Homo sapiens CDC42 – Cell division control protein 42 homolog (entries 1 to 252 of 1261)

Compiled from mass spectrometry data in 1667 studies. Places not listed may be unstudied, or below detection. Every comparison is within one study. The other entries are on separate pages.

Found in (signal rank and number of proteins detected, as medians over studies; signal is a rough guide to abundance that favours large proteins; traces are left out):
lung microvascular endothelial cells: #50 of 4600 (1 study)
HMEC-1 cells: #67 of 3300 (1 study)
CD8+ T cell clones: #67 of 2800 (1 study)
mammary xenograft tumor (Homo sapiens with Mus musculus): #150 of 8100 (1 study)
mobilized peripheral blood CD34+ cells: #150 of 8300 (1 study)
leukemic stem/progenitor cells: #160 of 7800 (1 study)
intestinal organoid monolayers (Homo sapiens with microbial community): #160 of 6300 (1 study)
hepatic progenitor cells: #120 of 3400 (1 study)
seminal plasma: #61 of 780 (1 study)
CD8+ CAR-T cells: #180 of 6400 (1 study)
intermediate monocytes: #140 of 4100 (1 study)
LX-2 cells: #190 of 7300 (2 studies, 96 to 290)
MFM223 and MDA-MB-231 cells: #190 of 6900 (1 study)
monocyte-derived mature dendritic cells: #150 of 3900 (1 study)
hepatocyte-like cells: #140 of 3300 (1 study)
iPSC-derived endothelial cells: #200 of 6700 (1 study)
regulatory T cells: #140 of 3100 (1 study)
PL-21 cells: #190 of 5700 (1 study)
blood: #150 of 3400 (1 study)
CD4+ CAR-T cells: #180 of 5100 (1 study)
monocyte-derived mature dendritic cells (Homo sapiens with Human alphaherpesvirus 1): #170 of 3900 (1 study)
CD3+ T cells: #150 of 3100 (1 study)
monocyte-derived mature dendritic cells (Homo sapiens with Human alphaherpesvirus 2): #170 of 3900 (1 study)
iPSC-derived microglia: #190 of 4800 (4 studies, 120 to 1200)
SD-1 cells: #210 of 5700 (1 study)
conventional CD4+ T cells: #160 of 3000 (1 study)
ME-1 cells: #220 of 5800 (1 study)
blood neutrophils: #170 of 3500 (10 studies, middle half 130 to 220)
mature monocyte-derived dendritic cells: #180 of 3800 (1 study)
HEK293T cells (Homo sapiens with Severe acute respiratory syndrome coronavirus 2): #210 of 5200 (1 study)
placenta barrier model: #250 of 7000 (1 study)
monocytes (Homo sapiens with Zika virus): #160 of 2800 (1 study)
activated CD4+ T cells: #180 of 3400 (1 study)
mature monocyte-derived dendritic cells (Homo sapiens with human herpesvirus 1): #190 of 3800 (1 study)
neutrophils: #170 of 3100 (4 studies, 100 to 190)
mature monocyte-derived dendritic cells (Homo sapiens with human herpesvirus 2): #190 of 3800 (1 study)
head and neck squamous cell carcinoma tumor: #300 of 9200 (1 study)
LPS141 cells: #260 of 6600 (1 study)
iPSC-derived midbrain dopaminergic neurons: #260 of 6800 (2 studies, 210 to 320)
ML-2 cells: #240 of 5800 (1 study)
induced regulatory T cells: #200 of 3500 (1 study)
endothelial colony forming cells: #300 of 8300 (1 study)
MM6 cells: #260 of 5900 (1 study)
HUVEC: #270 of 6000 (7 studies, 140 to 650)
carotid artery: #160 of 2200 (1 study)
Merkel cell carcinoma xenograft tumor (Homo sapiens with Mus musculus): #360 of 11000 (1 study)
RS4;11 cells: #270 of 5800 (1 study)
prostate cancer organoids: #300 of 7100 (1 study)
Mono-Mac-6 cells: #280 of 6000 (1 study)
stem cell-derived cerebral organoids: #270 of 5600 (1 study)
AML blasts: #270 of 5800 (2 studies, 180 to 360)
BxPC-3 cells: #210 of 3300 (3 studies, 210 to 470)
blood platelets: #180 of 2600 (4 studies, 100 to 400)
HEL cells: #270 of 5500 (1 study)
intrahepatic cholangiocarcinoma cell lines: #190 of 2700 (1 study)
microglia: #310 of 7200 (1 study)
amnion: #170 of 2100 (1 study)
EOL-1 cells: #280 of 5900 (1 study)
Tig120 fibroblasts: #220 of 3500 (1 study)
THP-1 cells (Homo sapiens with Mycobacterium marinum): #210 of 3100 (1 study)
blood outgrowth endothelial cells: #340 of 8300 (1 study)
monocytes: #200 of 2900 (4 studies, 170 to 240)
skin organoid epidermis: #320 of 7100 (1 study)
SKM-1 cells: #300 of 6000 (1 study)
nasal epithelium ALI culture: #250 of 4300 (1 study)
liver metastasis: #320 of 7000 (1 study)
OCI-AML3 cells: #250 of 4300 (3 studies, 240 to 480)
pelvis: #290 of 5400 (1 study)
memory T cells: #290 of 5500 (1 study)
iPSC-derived macrophages: #260 of 4500 (4 studies, 190 to 630)
HMC3 cells: #360 of 8100 (2 studies, 310 to 400)
T cells: #240 of 3700 (7 studies, 120 to 760)
PLB-985 cells: #310 of 5900 (1 study)
bone marrow: #250 of 3800 (2 studies, 93 to 400)
lung endothelial cells: #370 of 8500 (1 study)
kidney endothelial cells: #370 of 8500 (1 study)
OCI-AML5 cells: #310 of 5900 (1 study)
high-grade glioma: #240 of 3500 (2 studies, 210 to 260)
Huh-7 Lunet cells: #210 of 2700 (1 study)
induced hepatocytes: #310 of 5900 (1 study)
liver endothelial cells: #370 of 8400 (1 study)
UT-7 cells: #310 of 5900 (1 study)
limbal epithelial stem cells: #260 of 4100 (1 study)
nasal epithelium ALI culture (Homo sapiens with Severe acute respiratory syndrome coronavirus 2): #270 of 4300 (1 study)
vertebra: #310 of 5700 (1 study)
cardiac endothelial cells: #380 of 8400 (1 study)
trophectoderm-like cells: #390 of 8600 (1 study)
articular chondrocytes: #260 of 4000 (2 studies, 120 to 410)
PSN1 cells: #400 of 8900 (1 study)
PEO1 cells: #340 of 6300 (1 study)
iPSC-derived astrocytes: #350 of 6800 (4 studies, 260 to 830)
pancreatic cancer cell lines: #250 of 3500 (1 study)
chronic lymphocytic leukemia cells: #270 of 3800 (3 studies, 210 to 460)
telencephalic organoids: #330 of 5900 (1 study)
monocyte-derived macrophages: #270 of 3900 (10 studies, middle half 170 to 390)
BT40 cells: #300 of 4600 (1 study)
H1975 cells: #240 of 3000 (1 study)
air-liquid interface bronchial epithelial cultures (Homo sapiens with Rhinovirus C): #190 of 1900 (1 study)
differentiated neural progenitor cells: #340 of 5900 (1 study)
differentiated SH-SY5Y cells: #160 of 1300 (1 study)
SaOS-2 cells: #330 of 5400 (2 studies, 260 to 400)
NCI-H2030 cells: #340 of 5600 (2 studies, 290 to 380)
pancreatic stellate cells: #230 of 2600 (2 studies, 180 to 280)
HLE-B3 cells: #310 of 4600 (1 study)
brain endothelial cells: #420 of 8500 (1 study)
aortic endothelial cells: #350 of 6100 (2 studies, 280 to 430)
SIG-M5 cells: #340 of 5800 (1 study)
platelets: #250 of 3100 (7 studies, 130 to 390)
OV231 cells: #380 of 7200 (1 study)
SeAx cells: #270 of 3500 (1 study)
peripheral blood mononuclear cells: #350 of 5900 (5 studies, 180 to 1700)
thoracic aorta: #380 of 6800 (1 study)
dermal fibroblasts: #330 of 5300 (10 studies, middle half 330 to 410)
SCC-25 cells: #260 of 3300 (1 study)
Calu-3 cells (Homo sapiens with Severe acute respiratory syndrome coronavirus 2): #390 of 7400 (4 studies, 230 to 1400)
intestinal epithelial cell monolayers: #340 of 5500 (1 study)
HFF-1 cells: #320 of 4700 (4 studies, 150 to 830)
A549-ACE2 cells (Homo sapiens with Severe acute respiratory syndrome-related coronavirus): #350 of 5700 (1 study)
aortic smooth muscle cells: #340 of 5300 (1 study)
patient-derived glioblastoma cells: #300 of 4100 (1 study)
U-937 cells: #330 of 4900 (7 studies, 130 to 950)
HT-1080 cells: #340 of 5000 (5 studies, 270 to 1200)
KM12L4a cells: #360 of 5600 (1 study)
BEAS-2B cells: #240 of 2500 (3 studies, 120 to 380)
Calu-3 cells: #410 of 7400 (2 studies, 390 to 430)
bronchial epithelial cells (Homo sapiens with Severe acute respiratory syndrome coronavirus 2): #350 of 5400 (1 study)
MCF7-TR cells: #170 of 1300 (1 study)
cancer-associated fibroblasts: #390 of 6700 (2 studies, 320 to 470)
Ewing sarcoma cells: #410 of 7300 (1 study)
iPSC-derived myoblasts: #360 of 5700 (1 study)
naive T cells: #360 of 5400 (1 study)
ovarian tumor: #420 of 7300 (3 studies, 410 to 630)
HEL92.1.7 cells: #370 of 5800 (1 study)
LS180 cells: #510 of 11000 (1 study)
iPSC-derived dopaminergic neurons: #470 of 8800 (1 study)
SNU-387 cells: #400 of 6300 (2 studies, 300 to 500)
OCI-AML2 cells: #370 of 5200 (2 studies, 360 to 370)
bladder cancer cell lines: #350 of 4900 (1 study)
bronchial epithelial cells: #310 of 3600 (2 studies, 280 to 340)
bronchial epithelial cells (Homo sapiens with Severe acute respiratory syndrome-related coronavirus): #380 of 5400 (1 study)
MDA-MB-231-LM2 cells: #380 of 5600 (1 study)
brain organoids (Homo sapiens with Oropouche virus): #370 of 5200 (1 study)
cytotrophoblast progenitor cells: #280 of 2900 (1 study)
pluripotent stem cell-derived neurons: #330 of 4100 (1 study)
tonsil: #310 of 3600 (2 studies, 210 to 410)
LGG275 astrocytoma cells: #380 of 5300 (1 study)
pancreatic tumor: #460 of 7600 (3 studies, 400 to 610)
THP-1 macrophages: #340 of 4000 (10 studies, middle half 210 to 420)
SCaBER cells: #390 of 5400 (1 study)
brainstem: #340 of 4000 (1 study)
colorectal tumor: #340 of 4000 (5 studies, 200 to 660)
Panc 10.05 cells: #400 of 5500 (1 study)
semen: #190 of 1300 (2 studies, 72 to 310)
placental villi: #310 of 3200 (1 study)
THP-1 cells: #370 of 4600 (18 studies, middle half 240 to 620)
JSQ-3 cells: #310 of 3300 (1 study)
MV4-11 cells: #440 of 6300 (6 studies, 340 to 730)
testicular peritubular cells: #280 of 2600 (2 studies, 190 to 360)
synovial fibroblasts: #350 of 4100 (2 studies, 340 to 360)
olfactory mucosa: #320 of 3300 (1 study)
trophoblast stem cells: #400 of 5200 (2 studies, 350 to 450)
HMy2.C1R cells: #490 of 7700 (1 study)
H441 cells: #480 of 7600 (3 studies, 240 to 870)
BJ fibroblasts: #280 of 2500 (1 study)
iPSC-derived midbrain progenitor cells: #460 of 6700 (1 study)
anterior lens capsule: #410 of 5500 (1 study)
SW1463 cells: #520 of 8600 (1 study)
RCC4 cells: #450 of 6300 (1 study)
muscle-tendon tissue: #310 of 3000 (1 study)
ReN-derived astrocytes: #270 of 2300 (1 study)
aortic valve: #350 of 3800 (1 study)
bone marrow mesenchymal stromal cells: #390 of 4800 (2 studies, 310 to 470)
BeWo b30 cells: #360 of 4000 (1 study)
myotubes: #290 of 2500 (3 studies, 270 to 450)
KG-1 cells: #440 of 6000 (1 study)
bile duct: #300 of 2800 (2 studies, 130 to 480)
neural progenitor cells: #470 of 6500 (4 studies, 370 to 520)
saliva (microbial community with Homo sapiens): #200 of 1100 (1 study)
stratum corneum: #350 of 3500 (1 study)
cerebral cortex: #400 of 4600 (6 studies, 200 to 600)
HFF-1 cells (Homo sapiens with Monkeypox virus): #320 of 3000 (1 study)
ocular surface: #230 of 1600 (1 study)
SCC61 cells: #340 of 3300 (1 study)
temporal lobe: #360 of 3800 (1 study)
2-cell embryo: #460 of 6100 (1 study)
MEG-01 cells: #500 of 7300 (2 studies, 290 to 720)
AMO-1 cells: #370 of 3900 (2 studies, 270 to 470)
infrarenal aorta: #290 of 2300 (1 study)
HSC-6 cells: #340 of 3200 (1 study)
KG-1a cells: #460 of 6000 (1 study)
KGN cells: #380 of 4100 (3 studies, 230 to 390)
iPSC-derived neurons: #490 of 6800 (6 studies, 170 to 780)
naive B cells: #340 of 3300 (2 studies, 190 to 490)
OVCAR-3 cells: #510 of 7300 (3 studies, 310 to 890)
H226 cells: #340 of 3100 (1 study)
astrocytes (Homo sapiens with Human immunodeficiency virus 1 with Severe acute respiratory syndrome coronavirus 2): #450 of 5600 (1 study)
astrocytes: #380 of 4000 (3 studies, 300 to 700)
CD34+ hematopoietic stem/progenitor cells: #500 of 7000 (1 study)
keratinocytes: #390 of 4100 (6 studies, 200 to 680)
hTERT RPE-1 cells: #510 of 7100 (3 studies, 260 to 660)
placental villi (Homo sapiens with Zika virus): #350 of 3200 (1 study)
CD8+ T cells: #300 of 2400 (4 studies, 160 to 410)
AGS cells: #440 of 5300 (3 studies, 340 to 480)
3D intestinal model (Homo sapiens with Entamoeba histolytica): #220 of 1200 (1 study)
HEK293A cells: #400 of 4400 (1 study)
femoral artery: #370 of 3600 (1 study)
IMR-90 cells: #530 of 7500 (1 study)
OSU-CLL cells: #180 of 840 (1 study)
interventricular septum: #460 of 5400 (1 study)
white matter: #280 of 2000 (6 studies, 200 to 410)
EGI-1 cells: #470 of 5800 (1 study)
double-positive cells: #470 of 5800 (1 study)
hippocampus: #400 of 4100 (4 studies, 290 to 1200)
astrocytes (Homo sapiens with Severe acute respiratory syndrome coronavirus 2): #460 of 5600 (1 study)
cholangiocytes: #540 of 7500 (1 study)
CD4+ T cells: #320 of 2700 (5 studies, 170 to 970)
low-grade serous ovarian carcinoma cell lines: #460 of 5500 (1 study)
BLM cells: #550 of 7700 (1 study)
3D intestinal model: #210 of 1100 (1 study)
NB4 cells: #450 of 4900 (2 studies, 400 to 490)
CD4+CCR6+ T cells: #450 of 5000 (1 study)
substantia nigra: #360 of 3200 (4 studies, 190 to 590)
AML cells: #490 of 5800 (4 studies, 260 to 1600)
gastric cancer cell lines: #560 of 7500 (1 study)
PANC-1 and stellate cell co-culture: #300 of 2200 (1 study)
Jurkat cells: #490 of 5600 (19 studies, middle half 300 to 660)
pericytes: #530 of 6500 (1 study)
U251 cells: #480 of 5400 (3 studies, 230 to 480)
OPM-2 cells: #590 of 8100 (1 study)
MOLM-13 cells: #460 of 4800 (4 studies, 240 to 1400)
pancreatic cancer cells: #520 of 6300 (3 studies, 170 to 2500)
SK-BR-3 cells: #490 of 5600 (3 studies, 440 to 1600)
SQ20B cells: #370 of 3200 (1 study)
HSMM-C3 cells: #420 of 4100 (1 study)
teratoma: #390 of 3400 (1 study)
nasal secretions: #250 of 1400 (1 study)
hESC-derived organoids: #560 of 7200 (1 study)
Ramos cells: #450 of 4500 (5 studies, 340 to 700)
epiretinal membrane: #230 of 1200 (1 study)
MM.1S cells: #500 of 5600 (8 studies, middle half 310 to 830)
MelJuSo cells: #470 of 5000 (2 studies, 330 to 620)
cardiac fibroblasts: #380 of 3200 (2 studies, 240 to 510)
DAOY cells: #520 of 5900 (2 studies, 390 to 640)
OMM2.5 cells: #390 of 3400 (1 study)
LP-1 cells: #610 of 8100 (1 study)
HFE145 cells: #330 of 2400 (1 study)
HL-60 cells: #460 of 4600 (6 studies, 170 to 1200)
ovarian carcinoma: #460 of 4400 (1 study)
skin-derived mast cells: #440 of 4100 (1 study)
1BR3-hTERT cells: #590 of 7400 (1 study)
SK-MEL-2 cells: #560 of 6600 (1 study)
cerebellum: #420 of 3700 (5 studies, 390 to 480)